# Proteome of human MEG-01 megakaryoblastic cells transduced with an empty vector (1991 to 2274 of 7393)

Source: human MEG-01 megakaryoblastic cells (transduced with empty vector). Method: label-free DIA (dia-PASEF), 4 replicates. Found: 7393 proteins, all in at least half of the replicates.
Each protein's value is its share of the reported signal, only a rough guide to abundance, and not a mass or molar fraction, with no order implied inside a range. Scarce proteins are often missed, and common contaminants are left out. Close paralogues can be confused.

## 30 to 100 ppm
- Alanyl-tRNA editing protein Aarsd1 (AARSD1) [Q9BTE6]
- Protein AATF (AATF) [Q9NY61]
- 3-ketoacyl-CoA thiolase, mitochondrial (ACAA2) [P42765]
- Short-chain specific acyl-CoA dehydrogenase, mitochondrial (ACADS) [P16219]
- Short/branched chain specific acyl-CoA dehydrogenase, mitochondrial (ACADSB) [P45954]
- Acyl-coenzyme A thioesterase 1 (ACOT1) [Q86TX2]
- Peroxisomal acyl-coenzyme A oxidase 1 (ACOX1) [Q15067]
- Alpha-adducin (ADD1) [P35611]
- Adenosine kinase (ADK) [P55263]
- A-kinase anchor protein 17A (AKAP17A) [Q02040]
- A-kinase anchor protein 8 (AKAP8) [O43823]
- 4-trimethylaminobutyraldehyde dehydrogenase (ALDH9A1) [P49189]
- Annexin A4 (ANXA4) [P09525]
- AP-3 complex subunit sigma-1 (AP3S1) [Q92572]
- ADP-ribosylation factor-like protein 3 (ARL3) [P36405]
- Armadillo repeat-containing protein 1 (ARMC1) [Q9NVT9]
- Armadillo repeat-containing protein 8 (ARMC8) [Q8IUR7]
- Cysteine protease ATG4B (ATG4B) [Q9Y4P1]
- Atlastin-2 (ATL2) [Q8NHH9]
- V-type proton ATPase subunit C 1 (ATP6V1C1) [P21283]
- Pre-mRNA-splicing factor SPF27 (BCAS2) [O75934]
- 2-oxoisovalerate dehydrogenase subunit alpha, mitochondrial (BCKDHA) [P12694]
- Bcl-2-like protein 13 (BCL2L13) [Q9BXK5]
- Dual E2 ubiquitin-conjugating enzyme/E3 ubiquitin-protein ligase BIRC6 (BIRC6) [Q9NR09]
- BMP-2-inducible protein kinase (BMP2K) [Q9NSY1]
- BSD domain-containing protein 1 (BSDC1) [Q9NW68]
- Transcription factor BTF3 homolog 4 (BTF3L4) [Q96K17]
- UPF0696 protein C11orf68 (C11orf68) [Q9H3H3]
- UPF0688 protein C1orf174 (C1orf174) [Q8IYL3]
- UPF0598 protein C8orf82 (C8orf82) [Q6P1X6]
- Calpain-2 catalytic subunit (CAPN2) [P17655]
- Coiled-coil domain-containing protein 86 (CCDC86) [Q9H6F5]
- Myeloid cell surface antigen CD33 (CD33) [P20138]
- CD63 antigen (CD63) [P08962]
- Cell division cycle protein 23 homolog (CDC23) [Q9UJX2]
- Cyclin-dependent kinase 11B (CDK11B/CDK11A) [P21127]
- Cyclin-dependent kinase 4 (CDK4) [P11802]
- Threonylcarbamoyladenosine tRNA methylthiotransferase (CDKAL1) [Q5VV42]
- Ceramide synthase 2 (CERS2) [Q96G23]
- Craniofacial development protein 1 (CFDP1) [Q9UEE9]
- Chromodomain-helicase-DNA-binding protein 1 (CHD1) [O14646]
- Chromodomain-helicase-DNA-binding protein 1-like (CHD1L) [Q86WJ1]
- Protein cholesin (CHLSN) [Q9BRJ6]
- Charged multivesicular body protein 2a (CHMP2A) [O43633]
- Probable cytosolic iron-sulfur protein assembly protein CIAO1 (CIAO1) [O76071]
- Cytosolic iron-sulfur assembly component 2B (CIAO2B) [Q9Y3D0]
- Putative lipid scramblase CLPTM1 (CLPTM1) [O96005]
- 2',3'-cyclic-nucleotide 3'-phosphodiesterase (CNP) [P09543]
- Cytochrome c oxidase assembly factor 1 homolog (COA1) [Q9GZY4]
- COP9 signalosome complex subunit 6 (COPS6) [Q7L5N1]
- Carboxypeptidase D (CPD) [O75976]
- Carboxypeptidase Q (CPQ) [Q9Y646]
- Casein kinase II subunit alpha' (CSNK2A2) [P19784]
- Cysteine and glycine-rich protein 1 (CSRP1) [P21291]
- Cleavage stimulation factor subunit 2 (CSTF2) [P33240]
- C-terminal-binding protein 1 (CTBP1) [Q13363]
- Catenin delta-1 (CTNND1) [O60716]
- Acyl-CoA-binding protein (DBI) [P07108]
- Drebrin-like protein (DBNL) [Q9UJU6]
- Deoxycytidylate deaminase (DCTD) [P32321]
- Probable ATP-dependent RNA helicase DDX10 (DDX10) [Q13206]
- ATP-dependent DNA helicase DDX31 (DDX31) [Q9H8H2]
- Probable ATP-dependent RNA helicase DDX49 (DDX49) [Q9Y6V7]
- Probable ATP-dependent RNA helicase DDX52 (DDX52) [Q9Y2R4]
- ATP-dependent RNA helicase DDX54 (DDX54) [Q8TDD1]
- ATP-dependent RNA helicase DHX30 (DHX30) [Q7L2E3]
- Auxilin (DNAJC6) [O75061]
- Deoxynucleotidyltransferase terminal-interacting protein 2 (DNTTIP2) [Q5QJE6]
- Deoxyhypusine hydroxylase (DOHH) [Q9BU89]
- Dipeptidyl peptidase 2 (DPP7) [Q9UHL4]
- Dihydropyrimidinase-related protein 2 (DPYSL2) [Q16555]
- Dr1-associated corepressor (DRAP1) [Q14919]
- Dual specificity protein phosphatase 23 (DUSP23) [Q9BVJ7]
- Selenocysteine-specific elongation factor (EEFSEC) [P57772]
- EH domain-containing protein 2 (EHD2) [Q9NZN4]
- Eukaryotic translation initiation factor 1A, X-chromosomal (EIF1AX) [P47813]
- Engulfment and cell motility protein 1 (ELMO1) [Q92556]
- Elongator complex protein 2 (ELP2) [Q6IA86]
- Elongator complex protein 3 (ELP3) [Q9H9T3]
- ER membrane protein complex subunit 1 (EMC1) [Q8N766]
- ER membrane protein complex subunit 2 (EMC2) [Q15006]
- Echinoderm microtubule-associated protein-like 4 (EML4) [Q9HC35]
- Ephrin type-B receptor 4 (EPHB4) [P54760]
- Erlin-1 (ERLIN1) [O75477]
- Junctional adhesion molecule A (F11R) [Q9Y624]
- Oxaloacetate tautomerase FAHD2B, mitochondrial (FAHD2B/FAHD2A) [Q6P2I3]
- Uncharacterized protein FAM241A (FAM241A) [Q8N8J7]
- Fanconi anemia group I protein (FANCI) [Q9NVI1]
- FAST kinase domain-containing protein 2, mitochondrial (FASTKD2) [Q9NYY8]
- F-box only protein 46 (FBXO46) [Q6PJ61]
- FH1/FH2 domain-containing protein 1 (FHOD1) [Q9Y613]
- Mitochondrial fission 1 protein (FIS1) [Q9Y3D6]
- Fragile X messenger ribonucleoprotein 1 (FMR1) [Q06787]
- Ketosamine-3-kinase (FN3KRP) [Q9HA64]
- Protein farnesyltransferase/geranylgeranyltransferase type-1 subunit alpha (FNTA) [P49354]
- Galactokinase (GALK1) [P51570]
- GTPase-activating protein and VPS9 domain-containing protein 1 (GAPVD1) [Q14C86]
- Glutamate--cysteine ligase catalytic subunit (GCLC) [P48506]
- Glomulin (GLMN) [Q92990]
- Guanine nucleotide-binding protein subunit alpha-13 (GNA13) [Q14344]
- Guanine nucleotide-binding protein G(I)/G(S)/G(O) subunit gamma-2 (GNG2) [P59768]
- GPN-loop GTPase 1 (GPN1) [Q9HCN4]
- GRIP1-associated protein 1 (GRIPAP1) [Q4V328]
- Glutathione synthetase (GSS) [P48637]
- General transcription factor IIF subunit 2 (GTF2F2) [P13984]
- Hepatoma-derived growth factor-related protein 2 (HDGFL2) [Q7Z4V5]
- HEAT repeat-containing protein 3 (HEATR3) [Q7Z4Q2]
- HLA class I histocompatibility antigen, B alpha chain (HLA-B/HLA-A) [P01889]
- Heat shock 70 kDa protein 4L (HSPA4L) [O95757]
- Isocitrate dehydrogenase [NAD] subunit gamma, mitochondrial (IDH3G) [P51553]
- Cation-independent mannose-6-phosphate receptor (IGF2R) [P11717]
- Lysine-specific demethylase 2B (KDM2B) [Q8NHM5]
- Kinesin-like protein KIF11 (KIF11) [P52732]
- Kinesin-like protein KIF2C (KIF2C) [Q99661]
- Importin subunit alpha-5 (KPNA1) [P52294]
- Importin subunit alpha-7 (KPNA6) [O60684]
- Ragulator complex protein LAMTOR2 (LAMTOR2) [Q9Y2Q5]
- Ribosomal biogenesis protein LAS1L (LAS1L) [Q9Y4W2]
- DNA ligase 1 (LIG1) [P18858]
- Leucine-rich repeat and WD repeat-containing protein 1 (LRWD1) [Q9UFC0]
- Microtubule-actin cross-linking factor 1, isoforms 1/2/3/4/5 (MACF1) [Q9UPN3]
- ADP-ribose glycohydrolase MACROD1 (MACROD1) [Q9BQ69]
- Alpha-mannosidase 2C1 (MAN2C1) [Q9NTJ4]
- Amine oxidase [flavin-containing] A (MAOA) [P21397]
- Microtubule-associated protein 1S (MAP1S) [Q66K74]
- Mitogen-activated protein kinase kinase kinase 5 (MAP3K5) [Q99683]
- MAP kinase-activated protein kinase 3 (MAPKAPK3) [Q16644]
- Methylcrotonoyl-CoA carboxylase subunit alpha, mitochondrial (MCCC1) [Q96RQ3]
- Protein MIX23 (MIX23) [Q4VC31]
- MORC family CW-type zinc finger protein 3 (MORC3) [Q14149]
- Large ribosomal subunit protein uL11m (MRPL11) [Q9Y3B7]
- Large ribosomal subunit protein uL23m (MRPL23) [Q16540]
- Large ribosomal subunit protein uL3m (MRPL3) [P09001]
- Large ribosomal subunit protein mL50 (MRPL50) [Q8N5N7]
- Large ribosomal subunit protein mL54 (MRPL54) [Q6P161]
- Large ribosomal subunit protein mL55 (MRPL55) [Q7Z7F7]
- Large ribosomal subunit protein bL9m (MRPL9) [Q9BYD2]
- Small ribosomal subunit protein mS33 (MRPS33) [Q9Y291]
- DNA mismatch repair protein Msh6 (MSH6) [P52701]
- NADH-ubiquinone oxidoreductase chain 4 (MT-ND4) [P03905]
- Mitochondrial carrier homolog 1 (MTCH1) [Q9NZJ7]
- Multivesicular body subunit 12A (MVB12A) [Q96EY5]
- N-alpha-acetyltransferase 25, NatB auxiliary subunit (NAA25) [Q14CX7]
- Nuclear cap-binding protein subunit 2 (NCBP2) [P52298]
- Neutrophil cytosol factor 4 (NCF4) [Q15080]
- Nuclear receptor coactivator 5 (NCOA5) [Q9HCD5]
- NADH dehydrogenase [ubiquinone] 1 alpha subcomplex subunit 12 (NDUFA12) [Q9UI09]
- NADH dehydrogenase [ubiquinone] 1 alpha subcomplex subunit 2 (NDUFA2) [O43678]
- NADH dehydrogenase [ubiquinone] iron-sulfur protein 5 (NDUFS5) [O43920]
- Adaptin ear-binding coat-associated protein 2 (NECAP2) [Q9NVZ3]
- MKI67 FHA domain-interacting nucleolar phosphoprotein (NIFK) [Q9BYG3]
- 60S ribosome subunit biogenesis protein NIP7 homolog (NIP7) [Q9Y221]
- Notchless protein homolog 1 (NLE1) [Q9NVX2]
- Nucleolar protein 11 (NOL11) [Q9H8H0]
- U3 small nucleolar RNA-associated protein NOL7 (NOL7) [Q9UMY1]
- Ribosyldihydronicotinamide dehydrogenase [quinone] (NQO2) [P16083]
- COUP transcription factor 2 (NR2F2) [P24468]
- Ribosome biogenesis protein NSA2 homolog (NSA2) [O95478]
- Cytosolic Fe-S cluster assembly factor NUBP2 (NUBP2) [Q9Y5Y2]
- Diphosphoinositol polyphosphate phosphohydrolase 2 (NUDT4) [Q9NZJ9]
- Diphosphoinositol polyphosphate phosphohydrolase NUDT4B (NUDT4B/NUDT4) [A0A024RBG1]
- Nuclear pore complex protein Nup133 (NUP133) [Q8WUM0]
- Nucleoporin NUP188 (NUP188) [Q5SRE5]
- Nucleoporin NUP35 (NUP35) [Q8NFH5]
- Nucleoporin p58/p45 (NUP58) [Q9BVL2]
- Nuclear pore complex protein Nup88 (NUP88) [Q99567]
- Nuclear RNA export factor 1 (NXF1) [Q9UBU9]
- Opioid growth factor receptor (OGFR) [Q9NZT2]
- Oxysterol-binding protein-related protein 3 (OSBPL3) [Q9H4L5]
- Oxysterol-binding protein-related protein 9 (OSBPL9) [Q96SU4]
- Protein PALS2 (PALS2) [Q9NZW5]
- Partitioning defective 3 homolog (PARD3) [Q8TEW0]
- Pyruvate carboxylase, mitochondrial (PC) [P11498]
- Propionyl-CoA carboxylase alpha chain, mitochondrial (PCCA) [P05165]
- Choline-phosphate cytidylyltransferase A (PCYT1A) [P49585]
- 2',5'-phosphodiesterase 12 (PDE12) [Q6L8Q7]
- Pyruvate dehydrogenase phosphatase regulatory subunit, mitochondrial (PDPR) [Q8NCN5]
- Pyridoxal-dependent decarboxylase domain-containing protein 1 (PDXDC1) [Q6P996]
- Chronophin (PDXP) [Q96GD0]
- ATP-dependent 6-phosphofructokinase, muscle type (PFKM) [P08237]
- PHD finger-like domain-containing protein 5A (PHF5A) [Q7RTV0]
- PHD finger protein 6 (PHF6) [Q8IWS0]
- Phosphatidylinositol 3-kinase catalytic subunit type 3 (PIK3C3) [Q8NEB9]
- Plectin (PLEC) [Q15149]
- Proteolipid protein 2 (PLP2) [Q04941]
- Protein PML (PML) [P29590]
- DNA polymerase delta catalytic subunit (POLD1) [P28340]
- DNA-directed RNA polymerase I subunit RPA1 (POLR1A) [O95602]
- NADPH--cytochrome P450 reductase (POR) [P16435]
- Suppressor of SWI4 1 homolog (PPAN) [Q9NQ55]
- Protein phosphatase 1 regulatory subunit 12A (PPP1R12A) [O14974]
- Protein phosphatase 1 regulatory subunit 14A (PPP1R14A) [Q96A00]
- Nuclear inhibitor of protein phosphatase 1 (PPP1R8) [Q12972]
- Serine/threonine-protein phosphatase 2A catalytic subunit alpha isoform (PPP2CA) [P67775]
- Serine/threonine-protein phosphatase 2B catalytic subunit gamma isoform (PPP3CC) [P48454]
- Calcineurin subunit B type 1 (PPP3R1) [P63098]
- Guanine nucleotide-exchange factor SEC12 (PREB) [Q9HCU5]
- 5'-AMP-activated protein kinase catalytic subunit alpha-1 (PRKAA1) [Q13131]
- U4/U6 small nuclear ribonucleoprotein Prp3 (PRPF3) [O43395]
- Pre-mRNA-splicing factor 38B (PRPF38B) [Q5VTL8]
- Ribose-phosphate pyrophosphokinase 1 (PRPS1) [P60891]
- Protein PRRC2C (PRRC2C) [Q9Y520]
- 26S proteasome non-ATPase regulatory subunit 9 (PSMD9) [O00233]
- Proteasome activator complex subunit 4 (PSME4) [Q14997]
- Phosphatidylserine synthase 1 (PTDSS1) [P48651]
- Peptidyl-tRNA hydrolase 2, mitochondrial (PTRH2) [Q9Y3E5]
- Glutaminyl-peptide cyclotransferase-like protein (QPCTL) [Q9NXS2]
- Ral GTPase-activating protein subunit alpha-2 (RALGAPA2) [Q2PPJ7]
- RNA-binding protein 27 (RBM27) [Q9P2N5]
- Replication factor C subunit 2 (RFC2) [P35250]
- Ribonuclease H2 subunit C (RNASEH2C) [Q8TDP1]
- Ribosomal protein uL16-like (RPL10L) [Q96L21]
- Regulation of nuclear pre-mRNA domain-containing protein 1B (RPRD1B) [Q9NQG5]
- Probable ribosome biogenesis protein RLP24 (RSL24D1) [Q9UHA3]
- RNA 3'-terminal phosphate cyclase (RTCA) [O00442]
- RNA polymerase-associated protein RTF1 homolog (RTF1) [Q92541]
- U4/U6.U5 tri-snRNP-associated protein 1 (SART1) [O43290]
- Scavenger receptor class B member 1 (SCARB1) [Q8WTV0]
- Sec1 family domain-containing protein 1 (SCFD1) [Q8WVM8]
- Protein scribble homolog (SCRIB) [Q14160]
- Syntenin-1 (SDCBP) [O00560]
- Sentrin-specific protease 3 (SENP3) [Q9H4L4]
- Probable helicase senataxin (SETX) [Q7Z333]
- Sialate O-acetylesterase (SIAE) [Q9HAT2]
- Sigma non-opioid intracellular receptor 1 (SIGMAR1) [Q99720]
- Mitochondrial dicarboxylate carrier (SLC25A10) [Q9UBX3]
- Mitochondrial glutamate carrier 1 (SLC25A22) [Q9H936]
- Zinc transporter 7 (SLC30A7) [Q8NEW0]
- Proton-coupled amino acid transporter 2 (SLC36A2) [Q495M3]
- Sodium-coupled neutral amino acid transporter 5 (SLC38A5) [Q8WUX1]
- Kanadaptin (SLC4A1AP) [Q9BWU0]
- Large neutral amino acids transporter small subunit 1 (SLC7A5) [Q01650]
- Small acidic protein (SMAP) [O00193]
- Serine/threonine-protein kinase SMG1 (SMG1) [Q96Q15]
- Small integral membrane protein 12 (SMIM12) [Q96EX1]
- Sorting nexin-1 (SNX1) [Q13596]
- SRSF protein kinase 1 (SRPK1) [Q96SB4]
- Signal recognition particle receptor subunit beta (SRPRB) [Q9Y5M8]
- Transcription elongation factor SPT6 (SUPT6H) [Q7KZ85]
- Nesprin-1 (SYNE1) [Q8NF91]
- Tapasin (TAPBP) [O15533]
- Tubulin-specific chaperone D (TBCD) [Q9BTW9]
- F-box-like/WD repeat-containing protein TBL1XR1 (TBL1XR1) [Q9BZK7]
- TATA box-binding protein-like 1 (TBPL1) [P62380]
- Testis-expressed protein 10 (TEX10) [Q9NXF1]
- THO complex subunit 1 (THOC1) [Q96FV9]
- THO complex subunit 6 (THOC6) [Q86W42]
- Transmembrane 9 superfamily member 2 (TM9SF2) [Q99805]
- Transmembrane 9 superfamily member 3 (TM9SF3) [Q9HD45]
- Protein lifeguard 3 (TMBIM1) [Q969X1]
- Tropomodulin-3 (TMOD3) [Q9NYL9]
- Mitochondrial import receptor subunit TOM20 homolog (TOMM20) [Q15388]
- Torsin-1A-interacting protein 1 (TOR1AIP1) [Q5JTV8]
- Tumor protein D53 (TPD52L1) [Q16890]
- Telomerase RNA component interacting RNase (TRIR) [Q9BQ61]
- tRNA (guanine(37)-N(1))-methyltransferase (TRMT5) [Q32P41]
- tRNA (adenine(58)-N(1))-methyltransferase non-catalytic subunit TRM6 (TRMT6) [Q9UJA5]
- CCA tRNA nucleotidyltransferase 1, mitochondrial (TRNT1) [Q96Q11]
- Translin-associated protein X (TSNAX) [Q99598]
- Tetratricopeptide repeat protein 4 (TTC4) [O95801]
- Tetratricopeptide repeat protein 9C (TTC9C) [Q8N5M4]
- Tubulin gamma-1 chain (TUBG1) [P23258]
- Gamma-tubulin complex component 2 (TUBGCP2) [Q9BSJ2]
- Ubiquitin-conjugating enzyme E2 G2 (UBE2G2) [P60604]
- Ubiquitin/ISG15-conjugating enzyme E2 L6 (UBE2L6) [O14933]
- Ubiquitin-protein ligase E3A (UBE3A) [Q05086]
- UDP-glucose:glycoprotein glucosyltransferase 2 (UGGT2/UGGT1) [Q9NYU1]
- Ubiquitin carboxyl-terminal hydrolase 9X (USP9X) [Q93008]
- Ubiquitin carboxyl-terminal hydrolase 9Y (USP9Y/USP9X) [O00507]
- U3 small nucleolar RNA-associated protein 14 homolog A (UTP14A) [Q9BVJ6]
- Protein UXT (UXT) [Q9UBK9]
- Vesicle-associated membrane protein-associated protein B/C (VAPB) [O95292]
- Proto-oncogene vav (VAV1) [P15498]
- Guanine nucleotide exchange factor VAV3 (VAV3) [Q9UKW4]
- Vacuole membrane protein 1 (VMP1) [Q96GC9]
- Intermembrane lipid transfer protein VPS13C (VPS13C) [Q709C8]
- Vacuolar protein sorting-associated protein 4B (VPS4B) [O75351]
- WD repeat-containing protein 44 (WDR44) [Q5JSH3]
- WD repeat-containing protein 46 (WDR46) [O15213]
- WD repeat-containing protein 82 (WDR82) [Q6UXN9]
- WAS/WASL-interacting protein family member 1 (WIPF1) [O43516]
- YTH domain-containing family protein 2 (YTHDF2) [Q9Y5A9]
- Transcription factor YY2 (YY2/YY1) [O15391]
- Zinc finger CCCH domain-containing protein 18 (ZC3H18) [Q86VM9]